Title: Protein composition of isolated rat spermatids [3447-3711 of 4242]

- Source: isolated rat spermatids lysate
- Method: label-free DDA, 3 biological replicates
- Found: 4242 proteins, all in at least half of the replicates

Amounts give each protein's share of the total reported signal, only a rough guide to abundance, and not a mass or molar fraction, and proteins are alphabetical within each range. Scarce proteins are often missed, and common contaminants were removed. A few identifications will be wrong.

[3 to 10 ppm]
- Abhd6 – Monoacylglycerol lipase ABHD6
- Abi1 – Abi1 protein
- Aga – N(4)-(Beta-N-acetylglucosaminyl)-L-asparaginase
- Aldh16a1 – Aldehyde dehydrogenase family 16 member A1
- Ankrd28 – Ankyrin repeat domain 28
- Anxa3 – Annexin A3
- Anxa7 – Annexin
- Arfgef1 – Brefeldin A-inhibited guanine nucleotide-exchange protein 1
- Arid3b – AT rich interactive domain 3B (Bright like) (Predicted)
- Atp2b1 – Plasma membrane calcium-transporting ATPase 1
- B3galnt1 – UDP-GalNAc:beta-1,3-N-acetylgalactosaminyltransferase 1
- Baiap3 – BAI1-associated protein 3
- Bcs1l – BCS1 homolog, ubiquinol-cytochrome c reductase complex chaperone
- Brd2 – Bromodomain-containing protein 2
- Brdt – Bromodomain testis-specific protein
- Ccdc51 – Coiled-coil domain-containing protein 51
- Ccdc89 – Coiled-coil domain-containing protein 89
- Cd2bp2 – CD2 antigen (Cytoplasmic tail) binding protein 2 (Predicted), isoform CRA_a
- Cdk1 – Cyclin-dependent kinase 1
- Cdk11b – Cyclin-dependent kinase 11B
- Cdk5 – Cyclin-dependent kinase 5
- Cds2 – Phosphatidate cytidylyltransferase 2
- Chfr – Checkpoint with forkhead and ring finger domains
- Clic6 – Chloride intracellular channel protein
- Cmas – Cytidine monophosphate N-acetylneuraminic acid synthetase
- Cnn1 – Calponin-1
- Coro1c – Coronin
- Cryl1 – Lambda-crystallin homolog
- Csnk2b – Casein kinase II subunit beta
- Cspg4 – Chondroitin sulfate proteoglycan 4
- Csrp1 – Cysteine and glycine-rich protein 1
- Ctbp1 – C-terminal-binding protein 1
- Cul7 – Cullin-7
- Cwc15 – Spliceosome-associated protein CWC15 homolog
- Cyb5a – Cytochrome b5
- Cyld – 40S ribosomal protein S3a
- Dcp1a – Decapping mRNA 1A
- Dido1 – Death inducer-obliterator 1
- Dmrt1 – Doublesex and mab-3 related transcription factor 1
- Dnajb12 – DnaJ (Hsp40) homolog, subfamily B, member 12
- Dut – Deoxyuridine 5'-triphosphate nucleotidohydrolase
- Egr1 – Early growth response protein
- Eif2ak2 – Interferon-induced, double-stranded RNA-activated protein kinase
- Epn3 – Epsin-3
- Ercc2 – ERCC excision repair 2, TFIIH core complex helicase subunit
- Espl1 – Extra spindle pole bodies-like 1, separase
- Fabp5 – Fatty acid-binding protein 5
- Fam135a – Family with sequence similarity 135, member A
- Fam208a – Family with sequence similarity 208, member A
- Fhl1 – Four and a half LIM domains protein 1
- Fkbp9 – Peptidyl-prolyl cis-trans isomerase FKBP9
- Flot1 – Flotillin-1
- Fubp3 – Far upstream element-binding protein 3
- Fut8 – Alpha-(1,6)-fucosyltransferase
- Galnt2 – Polypeptide N-acetylgalactosaminyltransferase
- Gar1 – H/ACA ribonucleoprotein complex subunit 1
- Gca – Grancalcin
- Git2 – ARF GTPase-activating protein GIT2
- Gnai3 – Guanine nucleotide-binding protein G(i) subunit alpha-3
- Gpam – Glycerol-3-phosphate acyltransferase 1, mitochondrial
- Grb14 – Growth factor receptor-bound protein 14
- Gtf2f2 – General transcription factor IIF subunit 2
- Gtse1 – G-2 and S-phase-expressed 1
- Gusb – Beta-glucuronidase
- Habp4 – Intracellular hyaluronan-binding protein 4
- Hace1 – E3 ubiquitin-protein ligase HACE1
- Hck – Tyrosine-protein kinase HCK
- Henmt1 – Small RNA 2'-O-methyltransferase
- Higd1a – HIG1 domain family member 1A, mitochondrial
- Hmg20a – High mobility group 20A
- Hormad1 – HORMA domain-containing protein 1
- Hspbap1 – HSPB1-associated protein 1
- Ints4 – Integrator complex subunit 4
- Isoc2 – Isochorismatase domain-containing protein 2
- Itch – E3 ubiquitin-protein ligase
- Kdm3b – Lysine demethylase 3B
- Kif2c – Kinesin-like protein
- Kif6 – Kinesin-like protein
- Lamb2 – Laminin subunit beta-2
- Lclat1 – Lysocardiolipin acyltransferase 1
- Lgals8 – Galectin
- LOC100910540 – 7SK snRNA methylphosphate-capping enzyme-like
- LOC100910636 – Zinc finger CW-type PWWP domain protein 1-like
- LOC100912534 – DNA-directed RNA polymerases I, II, and III subunit RPABC3-like
- LOC289035 – Similar to UDP-N-acetylglucosamine:a-1,3-D-mannoside beta-1,4-N-acetylgluco
- LOC688320 – RCG34484, isoform CRA_a
- Lpin2 – Lipin 2
- Lsr – Lipolysis-stimulated lipoprotein receptor
- Luc7l – LUC7-like
- Macf1 – Microtubule-actin cross-linking factor 1
- Maged1 – Melanoma-associated antigen D1
- Man2a2 – Alpha-mannosidase
- Manba – Beta-mannosidase
- Mark3 – Non-specific serine/threonine protein kinase
- Mecp2 – Methyl-CpG-binding protein 2
- Med24 – Mediator of RNA polymerase II transcription subunit 24
- Metap1 – Methionine aminopeptidase
- Mfap1a – Microfibrillar-associated protein 1A
- Mgst3 – Microsomal glutathione S-transferase 3
- Mki67 – Marker of proliferation Ki-67
- Mme – Neprilysin
- Mrpl16 – Large ribosomal subunit protein uL16m
- Mrpl19 – Mitochondrial ribosomal protein L19
- Mrpl28 – Mitochondrial ribosomal protein L28
- Mrpl37 – Large ribosomal subunit protein mL37
- Mrps23 – Mitochondrial ribosomal protein S23
- Mrps28 – Mitochondrial ribosomal protein S28
- Mrps5 – Mitochondrial ribosomal protein S5
- Mrps7 – Small ribosomal subunit protein uS7m
- Mrto4 – Ribosome assembly factor mrt4
- Mtdh – Protein LYRIC
- Mtif2 – Mitochondrial translational initiation factor 2
- Mvb12a – Multivesicular body subunit 12A
- Nat10 – RNA cytidine acetyltransferase
- Ndufc2 – NADH dehydrogenase [ubiquinone] 1 subunit C2
- Nhlrc2 – NHL repeat containing 2 (Predicted)
- Nisch – Nischarin
- Nol6 – Nucleolar protein 6
- Nop2 – NOP2 nucleolar protein
- O46875 – MHC class Ib alpha chain
- Osbpl8 – Oxysterol-binding protein
- Pacrg – Park2 co-regulated
- Parn – Poly(A)-specific ribonuclease
- Parp3
- Pars2 – Probable proline--tRNA ligase, mitochondrial
- Parva – Alpha-parvin
- Patl1 – Protein PAT1 homolog 1
- Pdcd11 – Programmed cell death 11
- Pdlim1 – PDZ and LIM domain protein 1
- Pdlim4 – PDZ and LIM domain protein 4
- Phf14 – PHD finger protein 14
- Pick1 – PRKCA-binding protein
- Pin4 – Peptidyl-prolyl cis-trans isomerase
- Plxdc2 – Plexin domain containing 2
- Plxnb2 – Plexin B2
- Pola1 – DNA polymerase
- Polr2f – DNA-directed RNA polymerases I, II, and III subunit RPABC2
- Pom121 – Nuclear envelope pore membrane protein POM 121
- Ppil4 – Peptidylprolyl isomerase-like 4
- Ppp4r4 – Protein phosphatase 4, regulatory subunit 4
- Ppp6r3 – Protein phosphatase 6, regulatory subunit 3
- Ppwd1 – Peptidylprolyl isomerase domain and WD repeat containing 1 (Predicted)
- Prps1l1 – Phosphoribosyl pyrophosphate synthetase 1-like 1
- Prpsap1 – Phosphoribosyl pyrophosphate synthase-associated protein 1
- Prrc1 – Protein PRRC1
- Psmd4 – 26S proteasome subunit S5a
- Ptpn12 – Protein tyrosine phosphatase, non-receptor type 12
- Ptpn13 – Protein tyrosine phosphatase, non-receptor type 13
- Ptrf – Polymerase I and transcript release factor
- Pum1 – Pumilio RNA-binding family member 1
- Pygm – Alpha-1,4 glucan phosphorylase
- Q71DI1 – Dermcidin
- Rab11fip5 – RAB11 family-interacting protein 5
- Rab43 – Ras-related protein Rab-43
- Racgap1 – Rac GTPase-activating protein 1
- Rad18 – RAD18 E3 ubiquitin protein ligase
- Ralbp1 – RalA-binding protein 1
- Rbm12 – Copine-1-like
- Rbm22 – Pre-mRNA-splicing factor RBM22
- Rbm28 – RNA binding motif protein 28 (Predicted), isoform CRA_b
- Rbm6 – RNA-binding motif protein 6
- Rbm8a – RNA-binding protein 8A
- Rbmx – RNA-binding motif protein, X chromosome
- Reep4 – Receptor expression-enhancing protein 4
- Retsat – All-trans-13,14-dihydroretinol saturase, isoform CRA_b
- Rfc1 – Replication factor C subunit 1
- RGD1561661 – Ferritin
- RGD1564420 – WASH complex subunit 5
- Rhbdd1 – Rhomboid-related protein 4
- Rnf114 – E3 ubiquitin-protein ligase RNF114
- Rnf20 – Ring finger protein 20
- Rnf213 – Ring finger protein 213
- Rnf25 – Ring finger protein 25
- Rnmt – mRNA cap guanine-N(7) methyltransferase
- Rpap1 – RNA polymerase II-associated protein 1
- Rpl22l1 – RCG41580, isoform CRA_a
- Rpl30 – Large ribosomal subunit protein eL30
- Rpl38 – Large ribosomal subunit protein eL38
- Rplp1 – Large ribosomal subunit protein P1
- Scai – Protein SCAI
- Scyl1 – N-terminal kinase-like protein
- Sdcbp – Syntenin-1
- Sec61a2 – Sec61 translocon alpha 2 subunit
- Selenoh – Uncharacterized protein
- Sfxn3 – Sideroflexin-3
- Sirt5 – NAD-dependent protein deacylase sirtuin-5, mitochondrial
- Slc12a6 – RCG27287, isoform CRA_b
- Slc44a2 – Choline transporter-like protein 2
- Snx9 – Sorting nexin
- Sorbs1 – Sorbin and SH3 domain-containing protein 1
- Spats2l – SPATS2-like protein
- Spen – Spen family transcriptional repressor
- Srpk2 – SRSF protein kinase 2
- Sumf1 – Sulfatase modifying factor 1 (Predicted)
- Sumf2 – Sulfatase modifying factor 2
- Tab1 – TGF-beta activated kinase 1/MAP3K7 binding protein 1
- Taf15 – TATA-box-binding protein-associated factor 15
- Tdp1 – Tyrosyl-DNA phosphodiesterase 1
- Tesb – Tesb protein
- Timm8a1 – Uncharacterized protein
- Tmem165 – Putative divalent cation/proton antiporter TMEM165
- Tmsb4x – Thymosin beta-4
- Tns1 – Tensin 1
- Top3b – DNA topoisomerase
- Tpd52l1 – Tumor protein D52-like 1
- Tpi1 – Triosephosphate isomerase
- Tpx2 – TPX2, microtubule nucleation factor
- Trim27 – Trim27 protein
- Trim5 – Uncharacterized protein
- Trip6 – LOC686323 protein
- Trir – Telomerase RNA component interacting RNase
- Trmt5 – tRNA (guanine(37)-N1)-methyltransferase
- Tulp2 – Tubby-like protein
- U2af1 – RCG60540, isoform CRA_a
- Uap1l1 – UDP-N-acetylglucosamine pyrophosphorylase 1-like 1
- Uba1y – Ubiquitin-activating enzyme, Chr Y
- Ube3c – Ubiquitin protein ligase E3C
- Upf3b – UPF3 regulator of nonsense transcripts homolog B (Yeast) (Predicted)
- Usp42 – Ubiquitin carboxyl-terminal hydrolase 42
- Vac14 – Protein VAC14 homolog
- Vasp – Vasodilator-stimulated phosphoprotein
- Vnn1 – Vanin 1
- Wac – WW domain-containing adaptor with coiled-coil
- Wasf2 – WAS protein family, member 2
- Wdr48 – WD repeat domain 48
- Wdr82 – WD repeat domain 82
- Wrnip1 – ATPase WRNIP1
- Wtap – Wilms tumor 1-associated protein
- Ythdf1 – YTH N(6)-methyladenosine RNA-binding protein 1
- Zfp428 – Zinc finger protein 428
- Zfp608 – Zinc finger protein 608
- Zfp819 – Zinc finger protein 819
- Zfp91 – Zinc finger protein 91

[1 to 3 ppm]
- Bre – BRCA1-A complex subunit BRE
- Ccnt1 – Cyclin T1
- Cenpq – Centromere protein Q
- Cep85 – Centrosomal protein 85
- Cfap161 – Cilia and flagella-associated protein 161
- Comtd1 – Catechol-O-methyltransferase domain containing 1 (Predicted), isoform CRA_a
- Dars2 – Aspartate--tRNA ligase, mitochondrial
- Dnai2 – Dynein axonemal intermediate chain 2
- Dock1 – Dedicator of cyto-kinesis 1
- Fam129a – Protein Niban
- Golga7 – Golgin subfamily A member 7
- Kifc1 – Kinesin-like protein KIFC1
- Krt18 – Keratin, type I cytoskeletal 18
- Mecr – Enoyl-[acyl-carrier-protein] reductase, mitochondrial
- Paxbp1 – PAX3 and PAX7-binding protein 1
- Polr2c – Polymerase (RNA) II (DNA directed) polypeptide C, 33kDa
- Ptbp3 – Polypyrimidine tract-binding protein 3
- Pym1 – PYM homolog 1, exon junction complex-associated factor
- RGD1304587 – RGD1304587 protein
- Rps27 – Small ribosomal subunit protein eS27
- S100a6 – Protein S100
- Sec23b – Sec23 homolog B, coat complex II component
- Shtn1 – Shootin-1
- Slc25a26 – Solute carrier family 25 member 26
- Smarcc2 – SWI/SNF-related, matrix-associated, actin-dependent regulator of chromatin, subfamily c, member 2
- Thoc1 – THO complex subunit 1
- Tom1l2 – Target of myb1-like 2 membrane-trafficking protein
- Upf3a – RCG43312
- Yif1b – Protein YIF1B
- Zc3hav1 – Zinc finger CCCH-type antiviral protein 1
- Znf830 – Zinc finger protein 830
- Zwilch – Zwilch kinetochore protein